Drosophila melanogaster CG6693 (J domain-containing protein CG6693)

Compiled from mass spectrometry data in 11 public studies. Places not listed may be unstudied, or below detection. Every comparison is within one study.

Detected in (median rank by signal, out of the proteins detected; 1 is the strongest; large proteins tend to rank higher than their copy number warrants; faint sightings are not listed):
- embryo — #460 of 1600 (1 study)
- preblastoderm embryo extract — #930 of 2500 (1 study)
- S2 cells — #820 of 1400 (1 study)
- S2R+ cells — #1500 of 4200 (1 study)
- S2 cells (Drosophila melanogaster with Cricket paralysis virus) — #840 of 1400 (1 study)
- prepupa — #2900 of 6900 (1 study)
- testis — #3100 of 5700 (1 study)

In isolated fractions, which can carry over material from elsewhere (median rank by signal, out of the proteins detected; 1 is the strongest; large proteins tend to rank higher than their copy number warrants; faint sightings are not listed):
- L2-4 cells, final pellet — #640 of 3300 (1 study)
- L2-4 cells, chromatin — #670 of 3400 (1 study)
- L2-4 cells, cytoplasm — #730 of 3300 (1 study)
- L2-4 cells, soluble nuclear extract — #930 of 3800 (1 study)
- L2-4 cells, membranes — #990 of 3900 (1 study)

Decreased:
- dissected guts of adult male Drosophila melanogaster; P. entomophila infection (6 h) vs uninfected: 2.5-fold (n=5)
- dissected guts of adult female Drosophila melanogaster; P. entomophila infection (16 h) vs uninfected: 1.8-fold (n=5)

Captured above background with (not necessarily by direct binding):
- anti-GFP pull-downs from 0-2 h Drosophila melanogaster embryos expressing cytoplasmic GFP; GFP-Aub pull-down vs GFP alone: quantified only in GFP-Aub (n=4)
- anti-GFP pull-downs from 0-2 h Drosophila melanogaster embryos expressing cytoplasmic GFP; GFP-Aub pull-down in oskar mutant embryos vs GFP alone: quantified only in GFP-Aub osk mutant (n=4)
- anti-protein A pull-downs from cryo-milled Drosophila melanogaster embryos; NTAP-Ph pull-down vs mock pull-down: 3.6-fold (n=3)
- nucleic acid affinity pull-downs from lysates of Drosophila melanogaster S2 cells; poly(I:C) vs poly(C): 4.2-fold (n=4)
- nucleic acid affinity pull-downs from lysates of Drosophila melanogaster S2 cells; double-stranded ISD vs single-stranded ISD DNA: 7.3-fold (n=3)